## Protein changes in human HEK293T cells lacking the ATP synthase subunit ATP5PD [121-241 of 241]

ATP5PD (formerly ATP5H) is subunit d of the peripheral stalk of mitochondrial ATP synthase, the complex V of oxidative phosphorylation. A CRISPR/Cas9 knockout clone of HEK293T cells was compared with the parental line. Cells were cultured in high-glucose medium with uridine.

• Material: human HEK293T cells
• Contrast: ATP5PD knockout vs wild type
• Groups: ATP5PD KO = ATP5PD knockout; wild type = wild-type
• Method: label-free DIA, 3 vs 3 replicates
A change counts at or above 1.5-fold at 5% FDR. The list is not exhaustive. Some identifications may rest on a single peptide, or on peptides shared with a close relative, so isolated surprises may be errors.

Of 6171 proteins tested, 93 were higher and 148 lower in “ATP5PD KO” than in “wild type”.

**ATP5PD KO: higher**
symbol	accession	name	fold_change	consistent_replicates	q
GPSM1	Q86YR5	G-protein-signaling modulator 1	1.6-fold	3/3	0.0005
PPP1R14C	Q8TAE6	Protein phosphatase 1 regulatory subunit 14C	1.6-fold	3/3	0.003
SLC25A40	Q8TBP6	Mitochondrial glutathione transporter SLC25A40	1.6-fold	3/3	0.04
SLC39A14	Q15043	Metal cation symporter ZIP14	1.6-fold	3/3	0.0001
STEAP3	Q658P3	Metalloreductase STEAP3	1.6-fold	3/3	0.001
VKORC1	Q9BQB6	Vitamin K epoxide reductase complex subunit 1	1.6-fold	3/3	9e-05
MAN2C1	Q9NTJ4	Alpha-mannosidase 2C1	1.6-fold	3/3	0.002
PALD1	Q9ULE6	Paladin	1.6-fold	3/3	0.0003
AGPAT2	O15120	1-acyl-sn-glycerol-3-phosphate acyltransferase beta	1.6-fold	3/3	0.02
CSNK1G2	P78368	Casein kinase I isoform gamma-2	1.6-fold	3/3	0.007
JUP	P14923	Junction plakoglobin	1.6-fold	3/3	0.0007
GMDS	O60547	GDP-mannose 4,6 dehydratase	1.6-fold	3/3	0.0001
SDSL	Q96GA7	Serine dehydratase-like	1.6-fold	3/3	0.02
CUEDC2	Q9H467	CUE domain-containing protein 2	1.6-fold	3/3	0.008
TSPAN13	O95857	Tetraspanin-13	1.6-fold	3/3	0.0001
SLC38A1	Q9H2H9	Sodium-coupled neutral amino acid symporter 1	1.6-fold	3/3	0.003
GOLIM4	O00461	Golgi integral membrane protein 4	1.6-fold	3/3	0.0003
MIDEAS	Q6PJG2	Mitotic deacetylase-associated SANT domain protein	1.6-fold	3/3	0.008
TXNRD2	Q9NNW7	Thioredoxin reductase 2, mitochondrial	1.6-fold	3/3	0.0001
PHGDH	O43175	D-3-phosphoglycerate dehydrogenase	1.5-fold	3/3	0.0001
ARHGAP40	Q5TG30	Rho GTPase-activating protein 40	1.5-fold	3/3	0.004
DTNA	Q9Y4J8	Dystrobrevin alpha	1.5-fold	3/3	0.001
SLC27A2	O14975	Long-chain fatty acid transport protein 2	1.5-fold	3/3	0.004
SYPL1	Q16563	Synaptophysin-like protein 1	1.5-fold	3/3	0.002
MACROD1	Q9BQ69	ADP-ribose glycohydrolase MACROD1	1.5-fold	3/3	0.0004
SFXN2	Q96NB2	Sideroflexin-2	1.5-fold	3/3	0.004
PPP1R14B	Q96C90	Protein phosphatase 1 regulatory subunit 14B	1.5-fold	3/3	0.001
DIAPH2	O60879	Protein diaphanous homolog 2	1.5-fold	3/3	0.007
TMEM128	Q5BJH2	Transmembrane protein 128	1.5-fold	3/3	0.03
PYGL	P06737	Glycogen phosphorylase, liver form	1.5-fold	3/3	0.0001
NHEJ1	Q9H9Q4	Non-homologous end-joining factor 1	1.5-fold	3/3	0.008
CLIC4	Q9Y696	Chloride intracellular channel protein 4	1.5-fold	3/3	0.0001
MDP1	Q86V88	Magnesium-dependent phosphatase 1	1.5-fold	3/3	0.0006
TSPO	P30536	Translocator protein	1.5-fold	3/3	0.0001
MT-CYB	P00156	Cytochrome b	1.5-fold	3/3	0.001
KTI12	Q96EK9	Protein KTI12 homolog	1.5-fold	3/3	0.01
DNLZ	Q5SXM8	DNL-type zinc finger protein	1.5-fold	3/3	0.0002

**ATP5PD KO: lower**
gene	accession	name	fold_change	consistent_replicates	q
GPD2	P43304	Glycerol-3-phosphate dehydrogenase, mitochondrial	1.7-fold	3/3	7e-05
ACOT9	Q9Y305	Acyl-coenzyme A thioesterase 9, mitochondrial	1.7-fold	3/3	6e-05
RPS29	P62273	Small ribosomal subunit protein uS14	1.7-fold	3/3	0.002
DCTN3	O75935	Dynactin subunit 3	1.7-fold	3/3	0.0003
FAM120C	Q9NX05	Constitutive coactivator of PPAR-gamma-like protein 2	1.7-fold	3/3	0.0001
DYNLL1	P63167	Dynein light chain 1, cytoplasmic	1.7-fold	3/3	7e-05
ANAPC16	Q96DE5	Anaphase-promoting complex subunit 16	1.7-fold	3/3	0.0002
MANF	P55145	Mesencephalic astrocyte-derived neurotrophic factor	1.7-fold	3/3	7e-05
NR2C2	P49116	Nuclear receptor subfamily 2 group C member 2	1.7-fold	3/3	0.01
MYL6	P60660	Myosin light polypeptide 6	1.7-fold	3/3	9e-05
RAP2C	Q9Y3L5	Ras-related protein Rap-2c	1.7-fold	3/3	0.005
TMEM263	Q8WUH6	Transmembrane protein 263	1.7-fold	3/3	0.003
SLC16A10	Q8TF71	Monocarboxylate transporter 10	1.7-fold	3/3	0.04
MRPL52	Q86TS9	Large ribosomal subunit protein mL52	1.7-fold	3/3	0.005
ARMCX3	Q9UH62	Armadillo repeat-containing X-linked protein 3	1.7-fold	3/3	8e-05
GPRASP2	Q96D09	G-protein coupled receptor-associated sorting protein 2	1.7-fold	3/3	0.0001
NDUFB8	O95169	NADH dehydrogenase [ubiquinone] 1 beta subcomplex subunit 8, mitochondrial	1.7-fold	3/3	0.005
LNPEP	Q9UIQ6	Leucyl-cystinyl aminopeptidase	1.7-fold	3/3	0.0002
COX5B	P10606	Cytochrome c oxidase subunit 5B, mitochondrial	1.7-fold	3/3	0.004
STIMATE	Q86TL2	Store-operated calcium entry regulator STIMATE	1.7-fold	2/2	0.006
FHL1	Q13642	Four and a half LIM domains protein 1	1.7-fold	3/3	8e-05
GLRX5	Q86SX6	Glutaredoxin-related protein 5, mitochondrial	1.7-fold	3/3	0.02
TOMM7	Q9P0U1	Mitochondrial import receptor subunit TOM7 homolog	1.7-fold	3/3	0.0003
SNAPIN	O95295	SNARE-associated protein Snapin	1.7-fold	3/3	0.01
SLC35A4	L0R6Q1	SLC35A4 upstream open reading frame protein	1.7-fold	3/3	0.0008
S100A11	P31949	Protein S100-A11	1.7-fold	3/3	0.01
C9orf40	Q8IXQ3	Uncharacterized protein C9orf40	1.7-fold	3/3	0.002
RPLP1	P05386	Large ribosomal subunit protein P1	1.6-fold	3/3	0.0002
ACSL4	O60488	Long-chain-fatty-acid--CoA ligase 4	1.6-fold	3/3	0.0001
MRPS33	Q9Y291	Small ribosomal subunit protein mS33	1.6-fold	3/3	0.0001
MDC1	Q14676	Mediator of DNA damage checkpoint protein 1	1.6-fold	3/3	0.0001
COA3	Q9Y2R0	Cytochrome c oxidase assembly factor 3 homolog, mitochondrial	1.6-fold	3/3	0.0003
PGRMC1	O00264	Membrane-associated progesterone receptor component 1	1.6-fold	3/3	0.0001
PLCH1	Q4KWH8	1-phosphatidylinositol 4,5-bisphosphate phosphodiesterase eta-1	1.6-fold	3/3	0.005
ATOX1	O00244	Copper transport protein ATOX1	1.6-fold	3/3	0.0005
DHDDS	Q86SQ9	Dehydrodolichyl diphosphate synthase complex subunit DHDDS	1.6-fold	3/3	0.03
AMOT	Q4VCS5	Angiomotin	1.6-fold	3/3	0.0001
DCLK1	O15075	Serine/threonine-protein kinase DCLK1	1.6-fold	3/3	0.003
ATRX	P46100	Transcriptional regulator ATRX	1.6-fold	3/3	0.0002
OXSM	Q9NWU1	3-oxoacyl-[acyl-carrier-protein] synthase, mitochondrial	1.6-fold	3/3	0.02
RNF167	Q9H6Y7	E3 ubiquitin-protein ligase RNF167	1.6-fold	3/3	0.002
POU3F2	P20265	POU domain, class 3, transcription factor 2	1.6-fold	3/3	0.04
POLR2L	P62875	DNA-directed RNA polymerases I, II, and III subunit RPABC5	1.6-fold	3/3	0.0001
CHKA	P35790	Choline kinase alpha	1.6-fold	3/3	0.0006
MTM1	Q13496	Myotubularin	1.6-fold	3/3	0.0002
L1RE1	Q9UN81	LINE-1 retrotransposable element ORF1 protein	1.6-fold	3/3	0.0008
RANGRF	Q9HD47	Ran guanine nucleotide release factor	1.6-fold	3/3	0.01
CHMP2B	Q9UQN3	Charged multivesicular body protein 2b	1.6-fold	3/3	0.0003
POLR1H	Q9P1U0	DNA-directed RNA polymerase I subunit RPA12	1.6-fold	3/3	0.0002
NEFM	P07197	Neurofilament medium polypeptide	1.6-fold	3/3	0.0001
ACYP1	P07311	Acylphosphatase-1	1.6-fold	3/3	0.0001
CTDSPL	O15194	CTD small phosphatase-like protein	1.6-fold	2/2	0.003
ELOVL5	Q9NYP7	Very long chain fatty acid elongase 5	1.6-fold	3/3	0.006
KPNA5	O15131	Importin subunit alpha-6	1.6-fold	3/3	0.0003
TAF10	Q12962	Transcription initiation factor TFIID subunit 10	1.6-fold	3/3	0.003
BCAP31	P51572	B-cell receptor-associated protein 31	1.6-fold	3/3	0.0006
DHX30	Q7L2E3	ATP-dependent RNA helicase DHX30	1.6-fold	3/3	0.0001
TMA7	Q9Y2S6	Translation machinery-associated protein 7	1.5-fold	3/3	0.0001
PEA15	Q15121	Astrocytic phosphoprotein PEA-15	1.5-fold	3/3	0.02
LIMS1	P48059	LIM and senescent cell antigen-like-containing domain protein 1	1.5-fold	3/3	0.0001
ASCC1	Q8N9N2	Activating signal cointegrator 1 complex subunit 1	1.5-fold	3/3	0.0001
SRI	P30626	Sorcin	1.5-fold	3/3	0.0001
ABRACL	Q9P1F3	Costars family protein ABRACL	1.5-fold	3/3	0.008
ELOC	Q15369	Elongin-C	1.5-fold	3/3	0.0001
ALG13	Q9NP73	UDP-N-acetylglucosamine transferase subunit ALG13	1.5-fold	3/3	0.0003
CA2	P00918	Carbonic anhydrase 2	1.5-fold	3/3	0.0001
IFIT5	Q13325	Interferon-induced protein with tetratricopeptide repeats 5	1.5-fold	3/3	0.002
CNTN1	Q12860	Contactin-1	1.5-fold	3/3	0.001
DNAJB14	Q8TBM8	DnaJ homolog subfamily B member 14	1.5-fold	2/2	0.004
HIGD1A	Q9Y241	HIG1 domain family member 1A, mitochondrial	1.5-fold	3/3	0.0006
SNX8	Q9Y5X2	Sorting nexin-8	1.5-fold	3/3	0.009
MRPS11	P82912	Small ribosomal subunit protein uS11m	1.5-fold	3/3	0.0006
CCDC90B	Q9GZT6	Coiled-coil domain-containing protein 90B, mitochondrial	1.5-fold	2/2	0.03
PFDN4	Q9NQP4	Prefoldin subunit 4	1.5-fold	3/3	0.007
TCTN3	Q6NUS6	Tectonic-3	1.5-fold	3/3	0.002
ATP5ME	P56385	ATP synthase F(0) complex subunit e, mitochondrial	1.5-fold	3/3	0.0005
PCLAF	Q15004	PCNA-associated factor	1.5-fold	3/3	0.0002
VAMP7	P51809	Vesicle-associated membrane protein 7	1.5-fold	3/3	0.0002
RPL36AL	Q969Q0	Ribosomal protein eL42-like	1.5-fold	3/3	0.02
PIGU	Q9H490	GPI-anchor transamidase component PIGU	1.5-fold	3/3	0.0002
MRPS12	O15235	Small ribosomal subunit protein uS12m	1.5-fold	3/3	0.001
ZBTB33	Q86T24	Transcriptional regulator Kaiso	1.5-fold	3/3	0.0001
PFDN2	Q9UHV9	Prefoldin subunit 2	1.5-fold	3/3	0.0003
MAP7D3	Q8IWC1	MAP7 domain-containing protein 3	1.5-fold	3/3	0.0002